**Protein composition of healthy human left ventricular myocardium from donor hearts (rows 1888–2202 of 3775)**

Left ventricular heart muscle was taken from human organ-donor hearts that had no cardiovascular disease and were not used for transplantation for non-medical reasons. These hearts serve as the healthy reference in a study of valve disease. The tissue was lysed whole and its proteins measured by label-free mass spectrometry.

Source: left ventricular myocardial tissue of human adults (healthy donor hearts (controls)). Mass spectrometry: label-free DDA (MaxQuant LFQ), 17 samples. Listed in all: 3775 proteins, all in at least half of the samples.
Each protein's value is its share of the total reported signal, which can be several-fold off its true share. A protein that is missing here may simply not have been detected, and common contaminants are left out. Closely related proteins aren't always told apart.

Gene name	Protein	Share (ppm)	Detected in
PTGIS	Prostacyclin synthase	14	17/17
SORD	Sorbitol dehydrogenase	14	17/17
AKAP1	A-kinase anchor protein 1, mitochondrial	14	17/17
RBM24	RNA-binding protein 24	14	17/17
MICOS10	MICOS complex subunit MIC10	14	16/17
TARDBP	TAR DNA-binding protein 43	14	17/17
MOGS	Mannosyl-oligosaccharide glucosidase	14	17/17
UBE2I	SUMO-conjugating enzyme UBC9	14	17/17
CNP	2',3'-cyclic-nucleotide 3'-phosphodiesterase	14	17/17
NRP1	Neuropilin-1	14	17/17
PGAM5	Serine/threonine-protein phosphatase PGAM5, mitochondrial	14	17/17
EIF3G	Eukaryotic translation initiation factor 3 subunit G	14	17/17
HOMER1	Homer protein homolog 1	14	17/17
FRMD5	FERM domain-containing protein 5	14	17/17
MTMR6	Phosphatidylinositol-3,5-bisphosphate 3-phosphatase MTMR6	14	16/17
CHCHD6	MICOS complex subunit MIC25	14	17/17
PGM2	Phosphopentomutase	14	17/17
NUDT16	U8 snoRNA-decapping enzyme	14	16/17
CD63	CD63 antigen	14	17/17
CDK18	Cyclin-dependent kinase 18	14	17/17
CDV3	Protein CDV3 homolog	14	17/17
SURF1	Surfeit locus protein 1	14	17/17
MRPS18B	Small ribosomal subunit protein mS40	14	17/17
DENND4A	C-myc promoter-binding protein	14	10/17
MAP7D1	MAP7 domain-containing protein 1	14	17/17
CISD2	CDGSH iron-sulfur domain-containing protein 2	14	17/17
VTA1	Vacuolar protein sorting-associated protein VTA1 homolog	14	17/17
ART3	Ecto-ADP-ribosyltransferase 3	14	17/17
CDIPT	CDP-diacylglycerol--inositol 3-phosphatidyltransferase	14	17/17
POLDIP2	Polymerase delta-interacting protein 2	14	17/17
FKBP8	Peptidyl-prolyl cis-trans isomerase FKBP8	14	17/17
TSG101	Tumor susceptibility gene 101 protein	13	17/17
CUL2	Cullin-2	13	17/17
GORASP2	Golgi reassembly-stacking protein 2	13	17/17
SGTA	Small glutamine-rich tetratricopeptide repeat-containing protein alpha	13	17/17
UBQLN1	Ubiquilin-1	13	17/17
SNRNP200	U5 small nuclear ribonucleoprotein 200 kDa helicase	13	17/17
NUDT4	Diphosphoinositol polyphosphate phosphohydrolase 2	13	17/17
COL4A1	Collagen alpha-1(IV) chain	13	17/17
PDLIM7	PDZ and LIM domain protein 7	13	17/17
ADH1C	Alcohol dehydrogenase 1C	13	16/17
EIF5B	Eukaryotic translation initiation factor 5B	13	17/17
DDRGK1	DDRGK domain-containing protein 1	13	17/17
GALT	Galactose-1-phosphate uridylyltransferase	13	17/17
ABCF1	ATP-binding cassette sub-family F member 1	13	17/17
PXN	Paxillin	13	17/17
RRAGA	Ras-related GTP-binding protein A	13	17/17
YBX1	Y-box-binding protein 1	13	17/17
STXBP3	Syntaxin-binding protein 3	13	17/17
STK24	Serine/threonine-protein kinase 24	13	17/17
COL28A1	Collagen alpha-1(XXVIII) chain	13	16/17
NT5C3A	Cytosolic 5'-nucleotidase 3A	13	17/17
CTBP1	C-terminal-binding protein 1	13	17/17
PDE12	2',5'-phosphodiesterase 12	13	17/17
CBR3	Carbonyl reductase [NADPH] 3	13	17/17
MRPL19	Large ribosomal subunit protein bL19m	13	17/17
CD81	CD81 antigen	13	16/17
ABCB10	ATP-binding cassette sub-family B member 10, mitochondrial	13	17/17
AEBP1	Adipocyte enhancer-binding protein 1	13	17/17
RPA3	Replication protein A 14 kDa subunit	13	16/17
PDAP1	28 kDa heat- and acid-stable phosphoprotein	13	17/17
HLA-DRB1	HLA class II histocompatibility antigen, DRB1 beta chain	13	17/17
GBP1	Guanylate-binding protein 1	13	17/17
EML1	Echinoderm microtubule-associated protein-like 1	13	17/17
BDH2	Dehydrogenase/reductase SDR family member 6	13	17/17
ARMCX2	Armadillo repeat-containing X-linked protein 2	13	17/17
MRPS10	Small ribosomal subunit protein uS10m	13	17/17
STK38L	Serine/threonine-protein kinase 38-like	13	17/17
ARVCF	Splicing regulator ARVCF	13	17/17
USP15	Ubiquitin carboxyl-terminal hydrolase 15	13	17/17
CUL1	Cullin-1	13	17/17
SF3A1	Splicing factor 3A subunit 1	13	17/17
DAD1	Dolichyl-diphosphooligosaccharide--protein glycosyltransferase subunit DAD1	13	17/17
LYZ	Lysozyme C	12	16/17
LAMP2	Lysosome-associated membrane glycoprotein 2	12	17/17
TMX2	Thioredoxin-related transmembrane protein 2	12	17/17
ERGIC1	Endoplasmic reticulum-Golgi intermediate compartment protein 1	12	17/17
NUMA1	Nuclear mitotic apparatus protein 1	12	17/17
TPR	Nucleoprotein TPR	12	17/17
ELMOD2	ELMO domain-containing protein 2	12	15/17
OGT	UDP-N-acetylglucosamine--peptide N-acetylglucosaminyltransferase 110 kDa subunit	12	17/17
SLC44A2	Choline transporter-like protein 2	12	17/17
MRPL23	Large ribosomal subunit protein uL23m	12	17/17
HSP90AB4P	Putative heat shock protein HSP 90-beta 4	12	13/17
ABHD16A	Phosphatidylserine lipase ABHD16A	12	17/17
GGT5	Glutathione hydrolase 5 proenzyme	12	17/17
SNRPE	Small nuclear ribonucleoprotein E	12	17/17
TOMM7	Mitochondrial import receptor subunit TOM7 homolog	12	17/17
NIF3L1	NIF3-like protein 1	12	17/17
MTFR1L	Mitochondrial fission regulator 1-like	12	17/17
ACTR10	Actin-related protein 10	12	17/17
PDK3	[Pyruvate dehydrogenase (acetyl-transferring)] kinase isozyme 3, mitochondrial	12	17/17
RRAGC	Ras-related GTP-binding protein C	12	17/17
B3GLCT	Beta-1,3-glucosyltransferase	12	17/17
RPL38	Large ribosomal subunit protein eL38	12	17/17
RPL32	Large ribosomal subunit protein eL32	12	17/17
CCS	Copper chaperone for superoxide dismutase	12	17/17
ACAT1		12	17/17
MTIF2	Translation initiation factor IF-2, mitochondrial	12	17/17
NAPG	Gamma-soluble NSF attachment protein	12	17/17
TIMM23	Mitochondrial import inner membrane translocase subunit Tim23	12	16/17
THNSL1	Threonine synthase-like 1	12	17/17
FHOD3	FH1/FH2 domain-containing protein 3	12	17/17
DPP3	Dipeptidyl peptidase 3	12	17/17
COX15	Heme A synthase COX15	12	17/17
MSRB3	Methionine-R-sulfoxide reductase B3	12	17/17
CORO7	Coronin-7	12	17/17
MTDH	Protein LYRIC	12	17/17
CPOX	Oxygen-dependent coproporphyrinogen-III oxidase, mitochondrial	12	17/17
CORO1C	Coronin-1C	12	17/17
MACROH2A2	Core histone macro-H2A.2	12	17/17
CZIB	CXXC motif containing zinc binding protein	12	17/17
UBE3A	Ubiquitin-protein ligase E3A	12	17/17
VPS25	Vacuolar protein-sorting-associated protein 25	12	17/17
EPS15L1	Epidermal growth factor receptor substrate 15-like 1	12	17/17
UBR1	E3 ubiquitin-protein ligase UBR1	12	17/17
USP7	Ubiquitin carboxyl-terminal hydrolase 7	12	17/17
AAK1	AP2-associated protein kinase 1	12	17/17
COMMD1	COMM domain-containing protein 1	12	17/17
NADK2	NAD kinase 2, mitochondrial	12	17/17
H1-5	Histone H1.5	12	16/17
P4HA1	Prolyl 4-hydroxylase subunit alpha-1	12	17/17
GBF1	Golgi-specific brefeldin A-resistance guanine nucleotide exchange factor 1	12	17/17
CTSG	Cathepsin G	12	17/17
HMGB2	High mobility group protein B2	12	17/17
RPL39P5/RPL39	Putative ribosomal protein eL39-like 5	12	17/17
TSNAX	Translin-associated protein X	12	17/17
LYRM4	LYR motif-containing protein 4	12	17/17
ATP1B3	Sodium/potassium-transporting ATPase subunit beta-3	12	17/17
ARHGEF7	Rho guanine nucleotide exchange factor 7	11	17/17
TIMM9	Mitochondrial import inner membrane translocase subunit Tim9	11	17/17
HDHD3	Haloacid dehalogenase-like hydrolase domain-containing protein 3	11	17/17
MAPKAPK2	MAP kinase-activated protein kinase 2	11	17/17
IL18R1	Interleukin-18 receptor 1	11	12/17
ARPP19	cAMP-regulated phosphoprotein 19	11	17/17
MRPS2	Small ribosomal subunit protein uS2m	11	17/17
PRKACG	cAMP-dependent protein kinase catalytic subunit gamma	11	17/17
MARCKS	Myristoylated alanine-rich C-kinase substrate	11	17/17
VPS51	Vacuolar protein sorting-associated protein 51 homolog	11	17/17
THSD4	Thrombospondin type-1 domain-containing protein 4	11	17/17
PHLDB1	Pleckstrin homology-like domain family B member 1	11	17/17
CBX3	Chromobox protein homolog 3	11	17/17
TGFB1I1	Transforming growth factor beta-1-induced transcript 1 protein	11	17/17
MRPL13	Large ribosomal subunit protein uL13m	11	17/17
PCYT1A	Choline-phosphate cytidylyltransferase A	11	17/17
OXR1	Oxidation resistance protein 1	11	14/17
CAV3	Caveolin-3	11	17/17
SRP72	Signal recognition particle subunit SRP72	11	17/17
PIGS	GPI-anchor transamidase component PIGS	11	17/17
EFTUD2	116 kDa U5 small nuclear ribonucleoprotein component	11	17/17
RABGAP1L	Rab GTPase-activating protein 1-like	11	16/17
MRPS21	Small ribosomal subunit protein bS21m	11	16/17
C7	Complement component C7	11	17/17
RAD23A	UV excision repair protein RAD23 homolog A	11	17/17
CHCHD4	Mitochondrial intermembrane space import and assembly protein 40	11	17/17
PPP2R5D	Serine/threonine-protein phosphatase 2A 56 kDa regulatory subunit delta isoform	11	17/17
CMA1	Chymase	11	16/17
ASMTL	Probable bifunctional dTTP/UTP pyrophosphatase/methyltransferase protein	11	17/17
UBA6	Ubiquitin-like modifier-activating enzyme 6	11	17/17
MRPL24	Large ribosomal subunit protein uL24m	11	17/17
CCDC47	PAT complex subunit CCDC47	11	17/17
AQP1	Aquaporin-1	11	17/17
GSTM4	Glutathione S-transferase Mu 4	11	14/17
SORBS3	Vinexin	11	17/17
STT3A	Dolichyl-diphosphooligosaccharide--protein glycosyltransferase subunit STT3A	11	17/17
RBPMS	RNA-binding protein with multiple splicing	11	17/17
PITPNB	Phosphatidylinositol transfer protein beta isoform	11	17/17
EEF1E1	Eukaryotic translation elongation factor 1 epsilon-1	11	17/17
NDUFAF5	Arginine-hydroxylase NDUFAF5, mitochondrial	11	17/17
EIF4B	Eukaryotic translation initiation factor 4B	11	17/17
GCLC	Glutamate--cysteine ligase catalytic subunit	11	17/17
TNNI1	Troponin I, slow skeletal muscle	11	15/17
LACTB2	Endoribonuclease LACTB2	11	17/17
RABGGTA	Geranylgeranyl transferase type-2 subunit alpha	11	17/17
PTPN12	Tyrosine-protein phosphatase non-receptor type 12	11	15/17
GSK3B	Glycogen synthase kinase-3 beta	11	17/17
ENDOG	Endonuclease G, mitochondrial	11	17/17
PECAM1	Platelet endothelial cell adhesion molecule	11	17/17
MKKS	Alternative protein MKKS	11	17/17
NAA15	N-alpha-acetyltransferase 15, NatA auxiliary subunit	11	17/17
CCAR2	Cell cycle and apoptosis regulator protein 2	11	17/17
KHSRP	Far upstream element-binding protein 2	11	17/17
GIMAP1	GTPase IMAP family member 1	11	17/17
MAPKAPK3	MAP kinase-activated protein kinase 3	11	17/17
CORO6	Coronin-6	11	17/17
H1-10	Histone H1.10	11	17/17
TECRL	Trans-2,3-enoyl-CoA reductase-like	11	17/17
MAP2K4	Dual specificity mitogen-activated protein kinase kinase 4	11	17/17
CRYL1	Lambda-crystallin homolog	11	17/17
ERO1A	ERO1-like protein alpha	10	17/17
ERMP1	Endoplasmic reticulum metallopeptidase 1	10	17/17
EFEMP1	EGF-containing fibulin-like extracellular matrix protein 1	10	17/17
ARHGAP17	Rho GTPase-activating protein 17	10	17/17
EPN1	Epsin-1	10	17/17
CD34	Hematopoietic progenitor cell antigen CD34	10	17/17
PRKACB	cAMP-dependent protein kinase catalytic subunit beta	10	17/17
ADCY5	Adenylate cyclase type 5	10	17/17
STAM	Signal transducing adapter molecule 1	10	17/17
ABHD2	Monoacylglycerol lipase ABHD2	10	17/17
GALM	Galactose mutarotase	10	17/17
MMAA	Methylmalonic aciduria type A protein, mitochondrial	10	17/17
PBXIP1	Pre-B-cell leukemia transcription factor-interacting protein 1	10	17/17
PAIP1	Polyadenylate-binding protein-interacting protein 1	10	17/17
ATP6V1H	V-type proton ATPase subunit H	10	17/17
PFAS	Phosphoribosylformylglycinamidine synthase	10	14/17
PHGDH	D-3-phosphoglycerate dehydrogenase	10	17/17
ACACB	Acetyl-CoA carboxylase 2	10	17/17
AP3B1	AP-3 complex subunit beta-1	10	17/17
NT5DC1	5'-nucleotidase domain-containing protein 1	10	17/17
DBNL	Drebrin-like protein	10	17/17
UBE2K	Ubiquitin-conjugating enzyme E2 K	10	17/17
MRPS6	Small ribosomal subunit protein bS6m	10	17/17
RANBP1	Ran-specific GTPase-activating protein	10	16/17
SF3B2	Splicing factor 3B subunit 2	10	16/17
PPP3CB	Serine/threonine-protein phosphatase 2B catalytic subunit beta isoform	10	17/17
LYRM7	Complex III assembly factor LYRM7	10	17/17
UBAP2L	Ubiquitin-associated protein 2-like	10	17/17
EMC3	ER membrane protein complex subunit 3	10	17/17
KRT8	Keratin, type II cytoskeletal 8	10	16/17
GCAT	2-amino-3-ketobutyrate coenzyme A ligase, mitochondrial	10	12/17
IGKV3D-11/IGKV3-11	Immunoglobulin kappa variable 3D-11	10	15/17
HARS1	Histidine--tRNA ligase, cytoplasmic	10	17/17
PTGFRN	Prostaglandin F2 receptor negative regulator	9.9	17/17
PFDN1	Prefoldin subunit 1	9.9	16/17
TMT1A	Thiol S-methyltransferase TMT1A	9.9	17/17
DCAF1	DDB1- and CUL4-associated factor 1	9.9	9/17
PRPF19	Pre-mRNA-processing factor 19	9.8	17/17
TKFC	Triokinase/FMN cyclase	9.8	17/17
SRP9	Signal recognition particle 9 kDa protein	9.8	17/17
UCHL5	Ubiquitin carboxyl-terminal hydrolase isozyme L5	9.8	17/17
NARS2	Asparaginyl-tRNA synthetase	9.8	17/17
MRC1	Macrophage mannose receptor 1	9.8	16/17
TBCB	Tubulin-folding cofactor B	9.8	17/17
CD44	CD44 antigen	9.8	17/17
FAM114A2	Protein FAM114A2	9.8	17/17
MRPL49	Large ribosomal subunit protein mL49	9.8	17/17
MRPS18A	Large ribosomal subunit protein mL66	9.8	15/17
MAEA	E3 ubiquitin-protein transferase MAEA	9.7	12/17
NIBAN2	Protein Niban 2	9.7	17/17
MYO18B	Unconventional myosin-XVIIIb	9.7	17/17
GSTM1	Glutathione S-transferase Mu 1	9.7	11/17
RAB9B	Ras-related protein Rab-9B	9.7	17/17
DNAJC3	DnaJ homolog subfamily C member 3	9.7	17/17
FDPS	Farnesyl pyrophosphate synthase	9.7	17/17
NDUFAF1	Complex I intermediate-associated protein 30, mitochondrial	9.7	17/17
SSR4	Translocon-associated protein subunit delta	9.7	17/17
SNX9	Sorting nexin-9	9.6	17/17
STRN3	Striatin-3	9.6	17/17
STARD7	StAR-related lipid transfer protein 7, mitochondrial	9.6	13/17
TPPP3	Tubulin polymerization-promoting protein family member 3	9.6	16/17
LAMTOR5	Ragulator complex protein LAMTOR5	9.6	17/17
KPNA3	Importin subunit alpha-4	9.6	17/17
SSR1	Translocon-associated protein subunit alpha	9.6	17/17
FBXO40	F-box only protein 40	9.6	14/17
GM2A	Ganglioside GM2 activator	9.6	16/17
ACOX1	Peroxisomal acyl-coenzyme A oxidase 1	9.5	17/17
GNAO1	Guanine nucleotide-binding protein G(o) subunit alpha	9.5	17/17
MSI2	RNA-binding protein Musashi homolog 2	9.5	17/17
ARMC10	Armadillo repeat-containing protein 10	9.5	17/17
DNAJC13	DnaJ homolog subfamily C member 13	9.5	16/17
OLFML1	Olfactomedin-like protein 1	9.5	16/17
MYOF	Myoferlin	9.5	17/17
STMN1	Stathmin	9.5	17/17
H6PD	GDH/6PGL endoplasmic bifunctional protein	9.5	17/17
SEPTIN3	Neuronal-specific septin-3	9.4	17/17
NUDT21	Cleavage and polyadenylation specificity factor subunit 5	9.4	17/17
NCLN	BOS complex subunit NCLN	9.4	17/17
COL12A1	Collagen alpha-1(XII) chain	9.4	17/17
CD99	CD99 antigen	9.4	16/17
SNX5	Sorting nexin-5	9.4	17/17
U2AF1	Splicing factor U2AF 35 kDa subunit	9.4	17/17
GOSR2	Golgi SNAP receptor complex member 2	9.4	15/17
STYXL2	Serine/threonine/tyrosine-interacting-like protein 2	9.3	17/17
RPS6KA3	Ribosomal protein S6 kinase alpha-3	9.3	17/17
WASHC4	WASH complex subunit 4	9.3	17/17
LRRC40	Leucine-rich repeat-containing protein 40	9.3	17/17
LDAF1	Lipid droplet assembly factor 1	9.3	17/17
SEPTIN10	Septin-10	9.3	17/17
U2AF2	Splicing factor U2AF 65 kDa subunit	9.2	17/17
COL5A1	Collagen alpha-1(V) chain	9.2	17/17
FDXR	NADPH:adrenodoxin oxidoreductase, mitochondrial	9.2	17/17
MRPL1	Large ribosomal subunit protein uL1m	9.2	17/17
NRAS	GTPase NRas	9.2	17/17
MFAP5	Microfibrillar-associated protein 5	9.2	17/17
THAP4	Peroxynitrite isomerase THAP4	9.2	15/17
SRP54	Signal recognition particle subunit SRP54	9.1	17/17
LPCAT3	Lysophospholipid acyltransferase 5	9.1	17/17
RPS10/RPS10P5	Small ribosomal subunit protein eS10	9.1	17/17
FGF12	Fibroblast growth factor 12	9.1	17/17
MRPS14	Small ribosomal subunit protein uS14m	9.1	17/17
HSBP1	Heat shock factor-binding protein 1	9.1	17/17
POLG	DNA polymerase subunit gamma-1	9.1	17/17
PDCD10	Programmed cell death protein 10	9.1	17/17
PUF60	Poly(U)-binding-splicing factor PUF60	9	16/17
SERPINB9	Serpin B9	9	17/17
EGFLAM	Pikachurin	9	17/17
SEPTIN8	Septin-8	9	17/17
ENG	Endoglin	9	17/17
PHKG1	Phosphorylase b kinase gamma catalytic chain, skeletal muscle/heart isoform	9	15/17
G6PD	Glucose-6-phosphate 1-dehydrogenase	9	16/17
ACY1	Aminoacylase-1	8.9	17/17
MRPL45	Large ribosomal subunit protein mL45	8.9	17/17
CUL3	Cullin-3	8.9	17/17
RRAD	GTP-binding protein RAD	8.9	17/17
MRPL28	Large ribosomal subunit protein bL28m	8.9	17/17
MRPL15	Large ribosomal subunit protein uL15m	8.9	17/17
RER1	Protein RER1	8.9	17/17
PLXNB2	Plexin-B2	8.9	13/17
CD9	CD9 antigen	8.8	16/17
CNN2	Calponin-2	8.8	17/17
MRPL40	Large ribosomal subunit protein mL40	8.8	17/17
LZIC	Protein LZIC	8.8	17/17
NDUFC1	NADH dehydrogenase [ubiquinone] 1 subunit C1, mitochondrial	8.8	17/17
SRSF1	Serine/arginine-rich splicing factor 1	8.8	17/17
OPTN	Optineurin	8.8	17/17